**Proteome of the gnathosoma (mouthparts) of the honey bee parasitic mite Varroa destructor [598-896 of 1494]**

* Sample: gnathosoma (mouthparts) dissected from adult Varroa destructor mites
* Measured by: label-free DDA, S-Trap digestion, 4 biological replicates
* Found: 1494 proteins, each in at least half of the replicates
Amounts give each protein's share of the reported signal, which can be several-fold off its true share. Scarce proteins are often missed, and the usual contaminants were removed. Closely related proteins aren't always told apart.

60S ribosomal protein L36-like (XP_022646597.1): 120 ppm; uncharacterized protein LOC111245657 isoform X1 (XP_022650016.1): 120 ppm; 60S ribosomal protein L30 (XP_022657584.1): 120 ppm; sorbitol dehydrogenase-like (XP_022662137.1): 120 ppm; 40S ribosomal protein S14a (XP_022657449.1): 110 ppm; alpha-N-acetylgalactosaminidase-like (XP_022646650.1): 110 ppm; amine oxidase [flavin-containing]-like isoform X1 (XP_022668486.1): 110 ppm; NADH dehydrogenase [ubiquinone] 1 beta subcomplex subunit 11, mitochondrial-like (XP_022658081.1): 110 ppm; elongation factor Ts, mitochondrial-like (XP_022673126.1): 110 ppm; glycogen debranching enzyme-like (XP_022647560.1): 110 ppm; cystathionine beta-synthase-like (XP_022660125.1): 110 ppm; transaldolase-like isoform X1 (XP_022656164.1): 110 ppm; 60S ribosomal protein L8-like (XP_022646833.1): 110 ppm; 26S proteasome regulatory subunit 4 isoform X1 (XP_022650577.1): 110 ppm; inosine-5'-monophosphate dehydrogenase 1-like isoform X1 (XP_022660176.1): 110 ppm; isoamyl acetate-hydrolyzing esterase 1 homolog (XP_022655372.1): 110 ppm; glutaredoxin-like (XP_022651942.1): 110 ppm; proteasome subunit beta type-7-like (XP_022643569.1): 110 ppm; 40S ribosomal protein S27-like (XP_022646236.1): 110 ppm; uncharacterized protein LOC111253325 (XP_022668304.1): 110 ppm; long-chain-fatty-acid--CoA ligase 4-like (XP_022669996.1): 110 ppm; ER membrane protein complex subunit 1-like (XP_022649346.1): 110 ppm; alcohol dehydrogenase class-3-like (XP_022654686.1): 110 ppm; calphotin-like (XP_022658894.1): 110 ppm; 60S ribosomal protein L7a-like isoform X1 (XP_022652669.1): 110 ppm.
26S proteasome non-ATPase regulatory subunit 2-like (XP_022659936.1): 110 ppm; hydroxysteroid dehydrogenase-like protein 2 (XP_022646217.1): 110 ppm; 60S ribosomal protein L4-A-like (XP_022652115.1): 110 ppm; elongation factor 1-beta-like isoform X1 (XP_022662394.1): 110 ppm; zinc finger protein 512B-like (XP_022648188.1): 110 ppm; proteasome subunit alpha type-1-like (XP_022667112.1): 110 ppm; acylphosphatase-2-like (XP_022671767.1): 110 ppm; inositol monophosphatase 1-like isoform X1 (XP_022665284.1): 110 ppm; glutathione S-transferase 2-like (XP_022660833.1): 110 ppm; 60S ribosomal protein L23a-like isoform X1 (XP_022667587.1): 110 ppm; multifunctional protein ADE2-like (XP_022649452.1): 110 ppm; 40S ribosomal protein S12-like (XP_022659856.1): 100 ppm; serine/threonine-protein phosphatase 2B catalytic subunit 2-like isoform X3 (XP_022644276.1): 100 ppm; uncharacterized protein LOC111253350 (XP_022668343.1): 100 ppm; uncharacterized protein LOC111250595 (XP_022661724.1): 100 ppm; putative aldehyde dehydrogenase family 7 member A1 homolog (XP_022656668.1): 100 ppm; lysosomal alpha-glucosidase-like (XP_022655408.1): 100 ppm; uncharacterized protein LOC111251727 (XP_022664364.1): 100 ppm; manganese-transporting ATPase 13A1-like isoform X1 (XP_022647769.1): 100 ppm; myelin expression factor 2-like isoform X1 (XP_022645637.1): 100 ppm; sorbitol dehydrogenase-like isoform X1 (XP_022647376.1): 100 ppm; uncharacterized protein ZK1073.1-like isoform X1 (XP_022668991.1): 100 ppm; Ig-like and fibronectin type-III domain-containing protein 1 isoform X1 (XP_022644462.1): 100 ppm; adapter molecule Crk-like isoform X3 (XP_022661487.1): 99 ppm; 60S ribosomal protein L13a-like isoform X2 (XP_022655123.1): 99 ppm.
protein henna-like (XP_022654968.1): 98 ppm; spectrin beta chain, non-erythrocytic 1-like isoform X1 (XP_022655528.1): 98 ppm; putative glucose-6-phosphate 1-epimerase (XP_022669466.1): 98 ppm; plasminogen activator inhibitor 1 RNA-binding protein-like (XP_022665583.1): 97 ppm; sorting nexin-3-like (XP_022652767.1): 96 ppm; actin-binding LIM protein 3-like isoform X1 (XP_022669455.1): 96 ppm; C-1-tetrahydrofolate synthase, cytoplasmic-like (XP_022659823.1): 96 ppm; mitochondrial proton/calcium exchanger protein-like (XP_022654030.1): 96 ppm; membrane-associated progesterone receptor component 2-like (XP_022667451.1): 95 ppm; uncharacterized protein LOC111251044 (XP_022662974.1): 95 ppm; xaa-Pro dipeptidase-like (XP_022647999.1): 95 ppm; extensin-like (XP_022651410.1): 95 ppm; THO complex subunit 4-like (XP_022650619.1): 94 ppm; D-3-phosphoglycerate dehydrogenase-like isoform X1 (XP_022645401.1): 94 ppm; programmed cell death protein 6-like isoform X1 (XP_022657058.1): 94 ppm; spermine synthase-like (XP_022661400.1): 93 ppm; tumor protein D52-like isoform X1 (XP_022650472.1): 93 ppm; 40S ribosomal protein S6-like (XP_022667433.1): 93 ppm; mitochondrial 2-oxoglutarate/malate carrier protein-like (XP_022665976.1): 93 ppm; microtubule-actin cross-linking factor 1-like isoform X5 (XP_022661468.1): 93 ppm; ATP-dependent RNA helicase DDX3X-like (XP_022649594.1): 91 ppm; probable 60S ribosomal protein L14 isoform X2 (XP_022648298.1): 91 ppm; leukocyte elastase inhibitor-like (XP_022661691.1): 91 ppm; protein transport protein Sec23A-like (XP_022655114.1): 91 ppm; NADPH--cytochrome P450 reductase-like (XP_022665384.1): 90 ppm.
26S proteasome non-ATPase regulatory subunit 7-like isoform X2 (XP_022664956.1): 90 ppm; hamartin-like (XP_022644102.1): 90 ppm; proteasomal ubiquitin receptor ADRM1-B-like (XP_022655015.1): 89 ppm; 4F2 cell-surface antigen heavy chain-like (XP_022673412.1): 89 ppm; cytochrome c-like (XP_022668779.1): 89 ppm; sphingomyelin phosphodiesterase-like (XP_022647175.1): 89 ppm; eukaryotic translation initiation factor 1-like (XP_022648624.1): 88 ppm; prostaglandin E synthase 3-like (XP_022673525.1): 87 ppm; 40S ribosomal protein S20-like isoform X1 (XP_022650622.1): 87 ppm; ras-like GTP-binding protein Rho1 isoform X1 (XP_022667887.1): 87 ppm; proteasome subunit alpha type-2-like (XP_022646811.1): 87 ppm; atlastin-like isoform X1 (XP_022650814.1): 86 ppm; glycine--tRNA ligase-like (XP_022668041.1): 86 ppm; ADP-ribosylation factor 4 (XP_022651709.1): 86 ppm; 40S ribosomal protein S9-like (XP_022646405.1): 86 ppm; uncharacterized protein LOC111243737 (XP_022645472.1): 86 ppm; pancreatic triacylglycerol lipase-like (XP_022657565.1): 86 ppm; protein D3-like (XP_022654422.1): 86 ppm; mitochondrial import receptor subunit TOM40 homolog 1-like (XP_022643502.1): 85 ppm; ras-related protein Rab-2A (XP_022651518.1): 85 ppm; integrin alpha-PS2-like isoform X1 (XP_022653763.1): 85 ppm; choline transporter-like protein 2 isoform X2 (XP_022661614.1): 85 ppm; 60S ribosomal protein L27a-like (XP_022662006.1): 85 ppm; fumarylacetoacetase-like (XP_022666768.1): 85 ppm; complement component 1 Q subcomponent-binding protein, mitochondrial-like isoform X1 (XP_022666911.1): 85 ppm.
serine proteinase stubble-like isoform X1 (XP_022651072.1): 84 ppm; nuclear migration protein nudC-like isoform X1 (XP_022648622.1): 84 ppm; ras-related protein Rab-11B-like (XP_022644748.1): 84 ppm; alanine aminotransferase 1-like (XP_022671124.1): 84 ppm; peptidyl-prolyl cis-trans isomerase 6-like (XP_022663248.1): 84 ppm; uncharacterized protein LOC111247798 (XP_022654938.1): 84 ppm; eukaryotic translation initiation factor 3 subunit L-like (XP_022664137.1): 83 ppm; uncharacterized protein LOC111246430 (XP_022651735.1): 83 ppm; uncharacterized protein LOC111245471 (XP_022649597.1): 83 ppm; 26S proteasome non-ATPase regulatory subunit 5-like (XP_022643483.1): 83 ppm; uncharacterized protein LOC111247288 (XP_022653748.1): 83 ppm; threonine--tRNA ligase, cytoplasmic-like isoform X1 (XP_022664950.1): 83 ppm; proteasome inhibitor PI31 subunit-like (XP_022653268.1): 82 ppm; ankyrin-2-like isoform X5 (XP_022667548.1): 81 ppm; mitochondrial-processing peptidase subunit alpha-like isoform X1 (XP_022653980.1): 81 ppm; apoptosis-inducing factor 1, mitochondrial-like isoform X1 (XP_022658299.1): 81 ppm; hydroxymethylglutaryl-CoA synthase 1-like isoform X1 (XP_022661208.1): 80 ppm; histone H1-like (XP_022658294.1): 80 ppm; 60S ribosomal protein L21-like (XP_022673182.1): 80 ppm; kinesin heavy chain-like isoform X1 (XP_022644804.1): 80 ppm; uncharacterized protein LOC111247029 (XP_022653293.1): 79 ppm; protein SET-like (XP_022652952.1): 79 ppm; target of Myb protein 1-like isoform X1 (XP_022669333.1): 79 ppm; heterogeneous nuclear ribonucleoprotein K-like (XP_022647363.1): 79 ppm; guanine nucleotide-binding protein G(o) subunit alpha (XP_022643832.1): 78 ppm.
4-hydroxyphenylpyruvate dioxygenase-like (XP_022653860.1): 77 ppm; proteasome subunit beta type-6-like (XP_022662004.1): 77 ppm; dynamin-like (XP_022672455.1): 77 ppm; vinculin-like isoform X4 (XP_022661319.1): 76 ppm; 6-phosphogluconolactonase-like (XP_022661459.1): 76 ppm; guanine nucleotide-binding protein subunit beta-2-like (XP_022668583.1): 76 ppm; 17-beta-hydroxysteroid dehydrogenase type 6-like isoform X1 (XP_022672004.1): 76 ppm; transcription factor BTF3 homolog 4-like isoform X1 (XP_022657107.1): 76 ppm; translocon-associated protein subunit alpha-like (XP_022668181.1): 76 ppm; ubiquitin-conjugating enzyme E2 N (XP_022648303.1): 76 ppm; proteasome subunit alpha type-3-like (XP_022660936.1): 75 ppm; putative serine protease K12H4.7 (XP_022658544.1): 75 ppm; eukaryotic translation initiation factor 3 subunit F-like (XP_022656902.1): 75 ppm; adult-specific rigid cuticular protein 15.5-like (XP_022655387.1): 75 ppm; uncharacterized protein LOC111244767 (XP_022647901.1): 75 ppm; uncharacterized protein LOC111252465 isoform X2 (XP_022666140.1): 75 ppm; 4-coumarate--CoA ligase 1-like (XP_022654311.1): 74 ppm; uncharacterized protein LOC111245963 (XP_022650757.1): 74 ppm; enoyl-[acyl-carrier-protein] reductase, mitochondrial-like (XP_022670509.1): 74 ppm; V-type proton ATPase subunit D-like (XP_022663603.1): 74 ppm; ferrochelatase, mitochondrial-like (XP_022652234.1): 74 ppm; uncharacterized protein LOC111254008 (XP_022670148.1): 73 ppm; dynein heavy chain, cytoplasmic-like (XP_022661490.1): 72 ppm; serine/threonine-protein phosphatase 1 regulatory subunit 10-like isoform X1 (XP_022662378.1): 72 ppm; probable splicing factor, arginine/serine-rich 6 (XP_022660101.1): 72 ppm.
EH domain-containing protein 1-like (XP_022668955.1): 72 ppm; protein krasavietz-like (XP_022667560.1): 71 ppm; uncharacterized protein LOC111244383 (XP_022647168.1): 71 ppm; lactoylglutathione lyase-like (XP_022655245.1): 71 ppm; protein enhancer of sevenless 2B isoform X3 (XP_022664230.1): 69 ppm; uncharacterized protein LOC111251134 (XP_022663178.1): 69 ppm; angiotensin-converting enzyme-like (XP_022647129.1): 69 ppm; low-density lipoprotein receptor-related protein 2-like isoform X1 (XP_022670786.1): 69 ppm; formate--tetrahydrofolate ligase-like (XP_022651226.1): 68 ppm; ADP/ATP translocase 1-like (XP_022659061.1): 68 ppm; trifunctional purine biosynthetic protein adenosine-3-like (XP_022669385.1): 68 ppm; protein held out wings-like (XP_022654992.1): 68 ppm; adult-specific rigid cuticular protein 15.7-like (XP_022648983.1): 67 ppm; cuticle protein 63-like (XP_022660009.1): 67 ppm; B-cell receptor-associated protein 31-like (XP_022652499.1): 67 ppm; RNA-binding protein squid-like (XP_022644737.1): 66 ppm; acetyl-CoA carboxylase-like isoform X1 (XP_022661129.1): 66 ppm; ATPase family AAA domain-containing protein 3-B-like (XP_022667303.1): 66 ppm; coronin-6-like (XP_022665482.1): 66 ppm; puromycin-sensitive aminopeptidase-like (XP_022654695.1): 66 ppm; hexosaminidase D-like (XP_022671366.1): 65 ppm; heat shock protein 67B2-like (XP_022644742.1): 65 ppm; uncharacterized protein LOC111245118 isoform X1 (XP_022648744.1): 65 ppm; splicing factor 3B subunit 1-like isoform X1 (XP_022647565.1): 65 ppm; 40S ribosomal protein S26-like (XP_022657132.1): 64 ppm.
protein transport protein Sec24C-like (XP_022663201.1): 64 ppm; protein phosphatase 1A-like (XP_022650296.1): 64 ppm; uncharacterized protein LOC111250007 isoform X1 (XP_022660305.1): 64 ppm; tubulin alpha-1A chain-like isoform X1 (XP_022671986.1): 64 ppm; sorting and assembly machinery component 50 homolog A-like (XP_022644310.1): 64 ppm; leukocyte elastase inhibitor-like isoform X1 (XP_022650836.1): 63 ppm; NADH dehydrogenase [ubiquinone] 1 beta subcomplex subunit 5, mitochondrial-like (XP_022668145.1): 63 ppm; ras-related protein Rab-10-like (XP_022660622.1): 63 ppm; proteasome subunit beta type-1-B-like (XP_022662179.1): 63 ppm; guanine nucleotide-binding protein G(q) subunit alpha (XP_022668716.1): 63 ppm; cytochrome P450 3A56-like (XP_022655311.1): 63 ppm; ADP-ribosylation factor-like protein 6-interacting protein 1 isoform X2 (XP_022669731.1): 63 ppm; homogentisate 1,2-dioxygenase-like (XP_022649728.1): 63 ppm; copper-transporting ATPase 2-like isoform X1 (XP_022665306.1): 62 ppm; titin homolog (XP_022646439.1): 62 ppm; formimidoyltransferase-cyclodeaminase-like isoform X1 (XP_022648029.1): 62 ppm; DEAD-box helicase Dbp80-like (XP_022646962.1): 62 ppm; adult-specific rigid cuticular protein 15.5-like (XP_022654692.1): 62 ppm; isocitrate dehydrogenase (XP_022661918.1): 62 ppm; cGMP-dependent protein kinase, isozyme 2 forms cD4/T1/T3A/T3B-like isoform X1 (XP_022645292.1): 62 ppm; 26S proteasome regulatory subunit 6A-B (XP_022663985.1): 62 ppm; cytosolic purine 5'-nucleotidase-like isoform X1 (XP_022662479.1): 61 ppm; proteasome subunit alpha type-4-like (XP_022668404.1): 61 ppm; uncharacterized protein LOC111249912 isoform X1 (XP_022660112.1): 61 ppm; acyl-CoA-binding protein-like isoform X1 (XP_022666024.1): 61 ppm.
casein kinase II subunit alpha isoform X1 (XP_022649877.1): 61 ppm; signal peptidase complex catalytic subunit SEC11A-like (XP_022661683.1): 61 ppm; uncharacterized protein LOC111247772 isoform X1 (XP_022654834.1): 61 ppm; ras-related protein rab7-like (XP_022658400.1): 61 ppm; 3-hydroxyisobutyryl-CoA hydrolase, mitochondrial-like (XP_022649638.1): 61 ppm; beta-centractin-like isoform X1 (XP_022661752.1): 61 ppm; prisilkin-39-like (XP_022648170.1): 60 ppm; glycine-rich protein-like (XP_022654688.1): 60 ppm; eukaryotic translation initiation factor 3 subunit B-like (XP_022668075.1): 59 ppm; NADH dehydrogenase [ubiquinone] 1 alpha subcomplex subunit 13-like (XP_022653659.1): 59 ppm; 26S proteasome non-ATPase regulatory subunit 1-like (XP_022650689.1): 59 ppm; coatomer subunit alpha-like isoform X1 (XP_022657938.1): 59 ppm; leucine--tRNA ligase, cytoplasmic-like isoform X1 (XP_022656612.1): 58 ppm; cubilin-like isoform X1 (XP_022643934.1): 58 ppm; heat shock cognate 71 kDa protein-like (XP_022662585.1): 58 ppm; glutamate-gated chloride channel-like (XP_022662680.1): 58 ppm; UDP-glucose:glycoprotein glucosyltransferase 1-like isoform X1 (XP_022654077.1): 57 ppm; putative H/ACA ribonucleoprotein complex subunit 4 (XP_022669393.1): 57 ppm; long-chain-fatty-acid--CoA ligase 1-like isoform X1 (XP_022671868.1): 57 ppm; uncharacterized protein LOC111247309 isoform X1 (XP_022653787.1): 57 ppm; fructose-1,6-bisphosphatase 1-like (XP_022672167.1): 56 ppm; GMP synthase [glutamine-hydrolyzing]-like (XP_022654861.1): 56 ppm; sec1 family domain-containing protein 1-like isoform X1 (XP_022669028.1): 56 ppm; acetyl-coenzyme A synthetase-like (XP_022657265.1): 56 ppm; cullin-associated NEDD8-dissociated protein 1-like (XP_022656884.1): 56 ppm.
1,4-alpha-glucan-branching enzyme-like (XP_022646706.1): 56 ppm; 60S ribosomal protein L9-like (XP_022656228.1): 56 ppm; uncharacterized protein LOC111249053 isoform X1 (XP_022658089.1): 56 ppm; 40S ribosomal protein S15Aa-like isoform X1 (XP_022655781.1): 56 ppm; dnaJ homolog subfamily A member 2-like (XP_022670844.1): 56 ppm; 13 kDa ribonucleoprotein-associated protein-like (XP_022644121.1): 56 ppm; protein unc-45 homolog B-like isoform X1 (XP_022657087.1): 55 ppm; uncharacterized protein LOC111246876 isoform X2 (XP_022652951.1): 55 ppm; D-2-hydroxyglutarate dehydrogenase, mitochondrial-like isoform X1 (XP_022663610.1): 55 ppm; leukocyte elastase inhibitor-like isoform X3 (XP_022659097.1): 55 ppm; uncharacterized protein LOC111254387 isoform X2 (XP_022670893.1): 55 ppm; uncharacterized protein LOC111244698 isoform X1 (XP_022647766.1): 54 ppm; 60S ribosomal protein L19-like (XP_022647179.1): 54 ppm; putative hydroxypyruvate isomerase isoform X1 (XP_022647694.1): 54 ppm; GTPase HRas isoform X2 (XP_022656883.1): 54 ppm; probable serine/threonine-protein kinase clkA isoform X1 (XP_022656777.1): 54 ppm; aquaporin-10-like isoform X1 (XP_022644794.1): 54 ppm; serine/threonine-protein phosphatase 2A 65 kDa regulatory subunit A alpha isoform-like (XP_022653823.1): 54 ppm; dynamin-1-like protein isoform X1 (XP_022646513.1): 54 ppm; EH domain-containing protein 3-like (XP_022659749.1): 53 ppm; delta(3,5)-Delta(2,4)-dienoyl-CoA isomerase, mitochondrial-like (XP_022656302.1): 53 ppm; 2-methoxy-6-polyprenyl-1,4-benzoquinol methylase, mitochondrial-like isoform X1 (XP_022661707.1): 53 ppm; uncharacterized protein LOC111252621 isoform X1 (XP_022666554.1): 53 ppm; nose resistant to fluoxetine protein 6-like (XP_022648446.1): 53 ppm; mucin-5AC-like (XP_022669415.1): 52 ppm.
V-type proton ATPase subunit G-like (XP_022647675.1): 52 ppm; histone H1-delta-like (XP_022657386.1): 52 ppm; UBX domain-containing protein 1-like isoform X1 (XP_022669872.1): 52 ppm; syntaxin-7-like (XP_022656101.1): 52 ppm; serine/arginine-rich splicing factor 1-like isoform X2 (XP_022667854.1): 52 ppm; uncharacterized protein LOC111253746 isoform X1 (XP_022669374.1): 51 ppm; uncharacterized protein LOC111248775 (XP_022657427.1): 51 ppm; uncharacterized protein LOC111243513 (XP_022644942.1): 51 ppm; dimethylaniline monooxygenase (XP_022653664.1): 51 ppm; guanine nucleotide-binding protein G(s) subunit alpha (XP_022650881.1): 51 ppm; L-xylulose reductase-like isoform X1 (XP_022659903.1): 51 ppm; endothelial differentiation-related factor 1-like (XP_022657469.1): 50 ppm; magnesium-dependent phosphatase 1-like (XP_022668325.1): 49 ppm; thymosin beta-like (XP_022644329.1): 49 ppm; glycine receptor subunit alpha-2-like isoform X1 (XP_022651029.1): 49 ppm; protein alan shepard-like isoform X2 (XP_022647608.1): 49 ppm; S-adenosylmethionine synthase-like (XP_022652931.1): 49 ppm; carnitine O-palmitoyltransferase 2, mitochondrial-like isoform X1 (XP_022654618.1): 49 ppm; NADH dehydrogenase [ubiquinone] 1 beta subcomplex subunit 3-like (XP_022663508.1): 48 ppm; CAAX prenyl protease 1 homolog (XP_022653161.1): 48 ppm; 26S proteasome regulatory subunit 10B (XP_022671660.1): 48 ppm; bifunctional glutamate/proline--tRNA ligase-like isoform X1 (XP_022645046.1): 48 ppm; 40S ribosomal protein S5 (XP_022647924.1): 48 ppm; protein transport protein sec31-like isoform X1 (XP_022661746.1): 48 ppm; uncharacterized protein LOC111251861 isoform X1 (XP_022664663.1): 48 ppm.
adult-specific rigid cuticular protein 15.7-like (XP_022643945.1): 48 ppm; neurexin-4-like isoform X1 (XP_022669066.1): 48 ppm; chloride intracellular channel protein 2-like isoform X1 (XP_022652548.1): 47 ppm; coatomer subunit beta'-like (XP_022653578.1): 47 ppm; heat shock-related 70 kDa protein 2-like (XP_022643827.1): 47 ppm; melanotransferrin-like isoform X1 (XP_022663776.1): 47 ppm; eukaryotic translation initiation factor 2 subunit 1-like (XP_022659853.1): 47 ppm; ubiquitin-fold modifier 1 (XP_022645798.1): 47 ppm; protein lap4-like isoform X1 (XP_022643698.1): 46 ppm; 40S ribosomal protein S11-like (XP_022664595.1): 46 ppm; thioredoxin domain-containing protein 5-like isoform X1 (XP_022671122.1): 46 ppm; uncharacterized protein LOC111253451 isoform X2 (XP_022668560.1): 46 ppm; myophilin-like isoform X1 (XP_022668413.1): 46 ppm; farnesyl pyrophosphate synthase-like isoform X1 (XP_022647764.1): 46 ppm; eukaryotic translation initiation factor 3 subunit A-like isoform X1 (XP_022672096.1): 45 ppm; fatty-acid amide hydrolase 2-A-like (XP_022657971.1): 45 ppm; innexin inx2-like (XP_022653210.1): 45 ppm; thioredoxin-related transmembrane protein 1-like isoform X1 (XP_022648035.1): 45 ppm; acidic leucine-rich nuclear phosphoprotein 32 family member A-like (XP_022665486.1): 45 ppm; large proline-rich protein BAG6-like isoform X1 (XP_022645993.1): 45 ppm; uncharacterized protein LOC111249640 isoform X1 (XP_022659491.1): 45 ppm; L-2-hydroxyglutarate dehydrogenase, mitochondrial-like (XP_022657084.1): 45 ppm; myosin light chain kinase family member 4-like isoform X1 (XP_022662808.1): 44 ppm; uncharacterized protein LOC111248364 isoform X1 (XP_022656303.1): 44 ppm.